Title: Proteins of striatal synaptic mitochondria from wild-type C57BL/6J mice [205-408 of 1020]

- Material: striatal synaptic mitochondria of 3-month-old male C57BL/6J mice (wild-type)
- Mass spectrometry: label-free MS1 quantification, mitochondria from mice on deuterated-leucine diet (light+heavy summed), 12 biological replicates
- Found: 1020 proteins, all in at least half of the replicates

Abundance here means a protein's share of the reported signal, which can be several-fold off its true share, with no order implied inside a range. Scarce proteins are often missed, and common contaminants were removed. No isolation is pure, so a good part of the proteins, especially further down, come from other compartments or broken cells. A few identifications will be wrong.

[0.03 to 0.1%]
- Abcb8 (Mitochondrial potassium channel ATP-binding subunit): known location: mitochondrion
- Acad9 (Complex I assembly factor ACAD9, mitochondrial): known location: mitochondrion
- Acot9/Acot10 (Acyl-coenzyme A thioesterase 9, mitochondrial): known location: mitochondrion
- Acsl6 (Long-chain-fatty-acid--CoA ligase 6): known location: mitochondrion and peroxisome
- Afg3l2 (Mitochondrial inner membrane m-AAA protease component AFG3L2): known location: mitochondrion
- Aifm1 (Apoptosis-inducing factor 1, mitochondrial): known location: mitochondrion and cytoplasm
- Aldh1a1 (Aldehyde dehydrogenase 1A1): known location: cytoplasm and cytosol
- Aldh1b1 (Aldehyde dehydrogenase X, mitochondrial): known location: mitochondrion
- Aldh2 (Aldehyde dehydrogenase, mitochondrial): known location: mitochondrion
- Aldh4a1 (Delta-1-pyrroline-5-carboxylate dehydrogenase, mitochondrial): known location: mitochondrion
- Ap2m1 (AP-2 complex subunit mu): known location: cell membrane and membrane
- Apoo (MICOS complex subunit Mic26): known location: mitochondrion and endoplasmic reticulum
- Atp1a2 (Sodium/potassium-transporting ATPase subunit alpha-2): known location: membrane and cell membrane
- Atp6v0d1 (V-type proton ATPase subunit d 1): known location: membrane and lysosome
- Atp6v1c1 (V-type proton ATPase subunit C 1): known location: cytoplasmic vesicle and secretory vesicle
- Bphl (Serine hydrolase BPHL): known location: mitochondrion
- Bpnt1 (3'(2'),5'-bisphosphate nucleotidase 1)
- Bsn (Protein bassoon): known location: cytoplasm and presynaptic active zone
- Calm1 (Calmodulin)
- Cand1 (Cullin-associated NEDD8-dissociated protein 1): known location: cytoplasm and nucleus
- Cend1 (Cell cycle exit and neuronal differentiation protein 1): known location: membrane
- Clta (Clathrin light chain A): known location: cytoplasmic vesicle membrane and membrane
- Cltb (Clathrin light chain B): known location: cytoplasmic vesicle membrane and membrane
- Cnp (2',3'-cyclic-nucleotide 3'-phosphodiesterase): known location: membrane and melanosome
- Cox6b1 (Cytochrome c oxidase subunit 6B1): known location: mitochondrion
- Dlg2 (Disks large homolog 2): known location: cell membrane and postsynaptic density
- Dmxl2 (DmX-like protein 2): known location: cytoplasmic vesicle and secretory vesicle
- Dnm1l (Dynamin-1-like protein): known location: cytoplasm and cytosol
- Dpysl3 (Dihydropyrimidinase-related protein 3): known location: cytoplasm and cell projection
- Dpysl4 (Dihydropyrimidinase-related protein 4): known location: cytoplasm
- Eci1 (Enoyl-CoA delta isomerase 1, mitochondrial): known location: mitochondrion
- Eef1a1 (Elongation factor 1-alpha 1): known location: cytoplasm and nucleus
- Exog (Nuclease EXOG, mitochondrial): known location: mitochondrion
- Fahd2a (Oxaloacetate tautomerase Fahd2a, mitochondrial): known location: mitochondrion
- Fam162a (Protein FAM162A): known location: mitochondrion
- Fscn1 (Fascin): known location: cytoplasm and cytosol
- Gad2 (Glutamate decarboxylase 2): known location: cytoplasm and cytosol
- Gda (Guanine deaminase)
- Gdap1 (Ganglioside-induced differentiation-associated protein 1): known location: mitochondrion and cytoplasm
- Gdap1l1 (Ganglioside-induced differentiation-associated protein 1-like 1)
- Gdi2 (Rab GDP dissociation inhibitor beta): known location: cytoplasm and membrane
- Gk (Glycerol kinase): known location: mitochondrion and nucleus
- Glul (Glutamine synthetase): known location: cytoplasm and cytosol
- Hibadh (3-hydroxyisobutyrate dehydrogenase, mitochondrial): known location: mitochondrion
- Hibch (3-hydroxyisobutyryl-CoA hydrolase, mitochondrial): known location: mitochondrion
- Hint2 (Adenosine 5'-monophosphoramidase HINT2): known location: mitochondrion
- Hsp90ab1 (Heat shock protein HSP 90-beta): known location: cytoplasm and melanosome
- Ivd (Isovaleryl-CoA dehydrogenase, mitochondrial): known location: mitochondrion
- Lars2 (Probable leucine--tRNA ligase, mitochondrial): known location: mitochondrion
- Maoa (Amine oxidase [flavin-containing] A): known location: mitochondrion
- Mccc2 (Methylcrotonoyl-CoA carboxylase beta chain, mitochondrial): known location: mitochondrion
- Me2 (NAD-dependent malic enzyme, mitochondrial): known location: mitochondrion
- Mecr (Enoyl-[acyl-carrier-protein] reductase, mitochondrial): known location: mitochondrion
- Mtarc2 (Mitochondrial amidoxime reducing component 2): known location: mitochondrion and peroxisome
- Mthfd1l (Monofunctional C1-tetrahydrofolate synthase, mitochondrial): known location: mitochondrion
- Nadk2 (NAD kinase 2, mitochondrial): known location: mitochondrion
- Napb (Beta-soluble NSF attachment protein): known location: membrane
- Ncam1 (Neural cell adhesion molecule 1): known location: cell membrane
- Ndufab1 (Acyl carrier protein, mitochondrial): known location: mitochondrion
- Ndufb1 (NADH dehydrogenase [ubiquinone] 1 beta subcomplex subunit 1): known location: mitochondrion
- Ndufb3 (NADH dehydrogenase [ubiquinone] 1 beta subcomplex subunit 3): known location: mitochondrion
- Ndufb5 (NADH dehydrogenase [ubiquinone] 1 beta subcomplex subunit 5, mitochondrial): known location: mitochondrion
- Ndufb6 (NADH dehydrogenase [ubiquinone] 1 beta subcomplex subunit 6): known location: mitochondrion
- Ndufb8 (NADH dehydrogenase [ubiquinone] 1 beta subcomplex subunit 8, mitochondrial): known location: mitochondrion
- Ndufb9 (NADH dehydrogenase [ubiquinone] 1 beta subcomplex subunit 9): known location: mitochondrion
- Ndufs4 (NADH dehydrogenase [ubiquinone] iron-sulfur protein 4, mitochondrial): known location: mitochondrion
- Nme1 (Nucleoside diphosphate kinase A): known location: cytoplasm and nucleus
- Nt5dc3 (5'-nucleotidase domain-containing protein 3)
- Oat (Ornithine aminotransferase, mitochondrial): known location: mitochondrion
- Pcca (Propionyl-CoA carboxylase alpha chain, mitochondrial): known location: mitochondrion
- Pccb (Propionyl-CoA carboxylase beta chain, mitochondrial): known location: mitochondrion
- Pck2 (Phosphoenolpyruvate carboxykinase [GTP], mitochondrial): known location: mitochondrion
- Pfkm (ATP-dependent 6-phosphofructokinase, muscle type): known location: cytoplasm and cell projection
- Plp1 (Myelin proteolipid protein): known location: cell membrane and myelin membrane
- Prdx2 (Peroxiredoxin-2): known location: cytoplasm
- Pygb (Glycogen phosphorylase, brain form)
- Rab1a (Ras-related protein Rab-1A): known location: Golgi and endoplasmic reticulum
- Rab3c (Ras-related protein Rab-3C): known location: cell membrane
- Rab6b (Ras-related protein Rab-6B): known location: Golgi and endoplasmic reticulum
- Rac1/Rac2 (Ras-related C3 botulinum toxin substrate 1): known location: cell membrane and melanosome
- Septin11 (Septin-11): known location: cytoplasm and cytoskeleton
- Septin7 (Septin-7): known location: cytoplasm and chromosome
- Slc32a1 (Vesicular inhibitory amino acid transporter): known location: cytoplasmic vesicle membrane and presynapse
- Sod1 (Superoxide dismutase [Cu-Zn]): known location: cytoplasm and nucleus
- Sptan1 (Spectrin alpha chain, non-erythrocytic 1): known location: cytoplasm and cytoskeleton
- Sptbn1 (Spectrin beta chain, non-erythrocytic 1): known location: cytoplasm and cytoskeleton
- Syngr1 (Synaptogyrin-1): known location: cytoplasmic vesicle and secretory vesicle
- Synj1 (Synaptojanin-1): known location: cytoplasm and perinuclear region
- Timm9 (Mitochondrial import inner membrane translocase subunit Tim9): known location: mitochondrion
- Tkt (Transketolase)
- Tubb1 (Tubulin beta-1 chain): known location: cytoplasm and cytoskeleton
- Tubb5 (Tubulin beta-5 chain): known location: cytoplasm and cytoskeleton
- Uba1 (Ubiquitin-like modifier-activating enzyme 1): known location: cytoplasm and mitochondrion
- Vcp (Transitional endoplasmic reticulum ATPase): known location: cytoplasm and cytosol

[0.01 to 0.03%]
- Aak1 (AP2-associated protein kinase 1): known location: cell membrane and membrane
- Acadsb (Short/branched chain specific acyl-CoA dehydrogenase, mitochondrial): known location: mitochondrion
- Acly (ATP-citrate synthase): known location: cytoplasm and cytosol
- Acot7 (Cytosolic acyl coenzyme A thioester hydrolase): known location: cytoplasm and cytosol
- Acsf2 (Medium-chain acyl-CoA ligase ACSF2, mitochondrial): known location: mitochondrion
- Actn1 (Alpha-actinin-1): known location: cytoplasm and cytoskeleton
- Actr3 (Actin-related protein 3): known location: cytoplasm and cytoskeleton
- Ak3 (GTP:AMP phosphotransferase AK3, mitochondrial): known location: mitochondrion
- Ak4 (Adenylate kinase 4, mitochondrial): known location: mitochondrion
- Akr1a1 (Aldo-keto reductase family 1 member A1): known location: cytoplasm and cytosol
- Aldh7a1 (Alpha-aminoadipic semialdehyde dehydrogenase): known location: cytoplasm and cytosol
- Aldoc (Fructose-bisphosphate aldolase C)
- Ap2s1 (AP-2 complex subunit sigma): known location: cell membrane and membrane
- Atad3a (ATPase family AAA domain-containing protein 3A): known location: mitochondrion
- Atp1a1 (Sodium/potassium-transporting ATPase subunit alpha-1): known location: cell membrane and basolateral cell membrane
- Atp2b2 (Plasma membrane calcium-transporting ATPase 2): known location: cell membrane and apical cell membrane
- Atp5pf (ATP synthase peripheral stalk subunit F6, mitochondrial): known location: mitochondrion
- Atp6ap1 (V-type proton ATPase subunit S1): known location: endoplasmic reticulum and cytoplasmic vesicle
- Atp6v1g2 (V-type proton ATPase subunit G 2): known location: melanosome and cytoplasmic vesicle
- Bcat1 (Branched-chain-amino-acid aminotransferase, cytosolic): known location: cytoplasm
- Bcs1l (Mitochondrial chaperone BCS1): known location: mitochondrion
- Bin1 (Myc box-dependent-interacting protein 1): known location: nucleus and cytoplasm
- C1qbp (Complement component 1 Q subcomponent-binding protein, mitochondrial): known location: mitochondrion and nucleus
- Cbr1 (Carbonyl reductase [NADPH] 1): known location: cytoplasm
- Ccdc158 (Coiled-coil domain-containing protein 158)
- Coro1a (Coronin-1A): known location: cytoplasm and cytoskeleton
- Cox6a1 (Cytochrome c oxidase subunit 6A1, mitochondrial): known location: mitochondrion
- Cplx1 (Complexin-1): known location: cytoplasm and cytosol
- Cplx2 (Complexin-2): known location: cytoplasm and cytosol
- Crat (Carnitine O-acetyltransferase): known location: endoplasmic reticulum and peroxisome
- Crmp1 (Dihydropyrimidinase-related protein 1): known location: cytoplasm and cytoskeleton
- Cyb5r3 (NADH-cytochrome b5 reductase 3): known location: endoplasmic reticulum and mitochondrion
- Ddc (Aromatic-L-amino-acid decarboxylase)
- Dhrs4 (Dehydrogenase/reductase SDR family member 4): known location: peroxisome
- Dnajc11 (DnaJ homolog subfamily C member 11): known location: mitochondrion
- Dnajc5 (DnaJ homolog subfamily C member 5): known location: cytoplasm and cytosol
- Dync1h1 (Cytoplasmic dynein 1 heavy chain 1): known location: cytoplasm and cytoskeleton
- Ethe1 (Persulfide dioxygenase ETHE1, mitochondrial): known location: cytoplasm and nucleus
- Fech (Ferrochelatase, mitochondrial): known location: mitochondrion
- Gcdh (Glutaryl-CoA dehydrogenase, mitochondrial): known location: mitochondrion
- Glod4 (Glyoxalase domain-containing protein 4): known location: mitochondrion
- Gls2 (Glutaminase liver isoform, mitochondrial): known location: mitochondrion
- Gnb2 (Guanine nucleotide-binding protein G(I)/G(S)/G(T) subunit beta-2): known location: cytoplasm and perinuclear region
- Gpd1l (Glycerol-3-phosphate dehydrogenase 1-like protein): known location: cytoplasm
- Gpx4 (Phospholipid hydroperoxide glutathione peroxidase GPX4): known location: mitochondrion and cytoplasm
- Grpel1 (GrpE protein homolog 1, mitochondrial): known location: mitochondrion
- Hadh (Hydroxyacyl-coenzyme A dehydrogenase, mitochondrial): known location: mitochondrion and nucleus
- Hsd17b10 (3-hydroxyacyl-CoA dehydrogenase type-2): known location: mitochondrion
- Hsdl1 (Inactive hydroxysteroid dehydrogenase-like protein 1): known location: mitochondrion
- Hspa4 (Heat shock 70 kDa protein 4): known location: cytoplasm
- Lactb (Serine beta-lactamase-like protein LACTB, mitochondrial): known location: mitochondrion
- Mal2 (Protein MAL2): known location: cell membrane and apical cell membrane
- Mbp (Myelin basic protein): known location: myelin membrane and cytoplasm
- Mccc1 (Methylcrotonoyl-CoA carboxylase subunit alpha, mitochondrial): known location: mitochondrion
- Mcu (Calcium uniporter protein, mitochondrial): known location: mitochondrion
- Me3 (NADP-dependent malic enzyme, mitochondrial): known location: mitochondrion
- Mfn2 (Mitofusin-2): known location: mitochondrion
- Micos13 (MICOS complex subunit MIC13): known location: mitochondrion
- Mif (Macrophage migration inhibitory factor): known location: secreted and cytoplasm
- Mpc1 (Mitochondrial pyruvate carrier 1): known location: mitochondrion
- Mpst (3-mercaptopyruvate sulfurtransferase): known location: cytoplasm and mitochondrion
- Mtnd5 (NADH-ubiquinone oxidoreductase chain 5): known location: mitochondrion
- Mtx1 (Metaxin-1): known location: mitochondrion
- Naxd (ATP-dependent (S)-NAD(P)H-hydrate dehydratase): known location: mitochondrion
- Naxe (NAD(P)H-hydrate epimerase): known location: mitochondrion and secreted
- Ncdn (Neurochondrin): known location: cytoplasm and cytosol
- Ndufs8 (NADH dehydrogenase [ubiquinone] iron-sulfur protein 8, mitochondrial): known location: mitochondrion
- Necap1 (Adaptin ear-binding coat-associated protein 1): known location: cytoplasmic vesicle and clathrin-coated vesicle membrane
- Nfs1 (Cysteine desulfurase): known location: mitochondrion
- Nnt (NAD(P) transhydrogenase, mitochondrial): known location: mitochondrion
- Npepps (Puromycin-sensitive aminopeptidase): known location: cytoplasm and cytosol
- Ociad2 (OCIA domain-containing protein 2): known location: endosome and mitochondrion
- Park7 (Parkinson disease protein 7 homolog): known location: cell membrane and cytoplasm
- Pclo (Protein piccolo): known location: presynaptic active zone
- Pcsk1n (ProSAAS): known location: secreted and Golgi
- Pdk2 ([Pyruvate dehydrogenase (acetyl-transferring)] kinase isozyme 2, mitochondrial): known location: mitochondrion
- Pdxk (Pyridoxal kinase): known location: cytoplasm and cytosol
- Pfkp (ATP-dependent 6-phosphofructokinase, platelet type): known location: cytoplasm
- Pfn1 (Profilin-1): known location: cytoplasm and cytoskeleton
- Pitpna (Phosphatidylinositol transfer protein alpha isoform): known location: cytoplasm and nucleus
- Ppa2 (Inorganic pyrophosphatase 2, mitochondrial): known location: mitochondrion
- Prdx1 (Peroxiredoxin-1): known location: cytoplasm
- Prkcb (Protein kinase C beta type): known location: cytoplasm and nucleus
- Psap (Prosaposin): known location: secreted and lysosome
- Rab2a (Ras-related protein Rab-2A): known location: endoplasmic reticulum and melanosome
- Ran/Rasl2-9 (GTP-binding nuclear protein Ran): known location: nucleus and cytoplasm
- Rhot1 (Mitochondrial Rho GTPase 1): known location: mitochondrion
- Rph3a (Rabphilin-3A): known location: cytoplasmic vesicle and secretory vesicle
- Sacs (Sacsin): known location: cytoplasm
- Septin3 (Neuronal-specific septin-3): known location: cytoplasm and cytoskeleton
- Sfxn1 (Sideroflexin-1): known location: mitochondrion
- Sh3glb2 (Endophilin-B2): known location: cytoplasm
- Slc25a13 (Electrogenic aspartate/glutamate antiporter SLC25A13, mitochondrial): known location: mitochondrion
- Slc25a18 (Mitochondrial glutamate carrier 2): known location: mitochondrion
- Slc25a25 (Mitochondrial adenyl nucleotide antiporter SLC25A25): known location: mitochondrion
- Sncb (Beta-synuclein): known location: cytoplasm
- Sv2b (Synaptic vesicle glycoprotein 2B): known location: cytoplasmic vesicle and secretory vesicle
- Tagln3 (Transgelin-3)
- Th (Tyrosine 3-monooxygenase): known location: cytoplasm and perinuclear region
- Them4 (Acyl-coenzyme A thioesterase THEM4): known location: cell membrane and cell projection
- Tomm22 (Mitochondrial import receptor subunit TOM22 homolog): known location: mitochondrion
- Tomm40 (Mitochondrial import receptor subunit TOM40 homolog): known location: mitochondrion
- Tubb3 (Tubulin beta-3 chain): known location: cytoplasm and cytoskeleton
- Uqcrh (Cytochrome b-c1 complex subunit 6, mitochondrial): known location: mitochondrion
- Vat1l (Synaptic vesicle membrane protein VAT-1 homolog-like)
- Vsnl1 (Visinin-like protein 1)
- Vwa8 (von Willebrand factor A domain-containing protein 8): known location: mitochondrion
- Wdr7 (WD repeat-containing protein 7)
- Ywhab (14-3-3 protein beta/alpha): known location: cytoplasm and melanosome
- Ywhaq (14-3-3 protein theta): known location: cytoplasm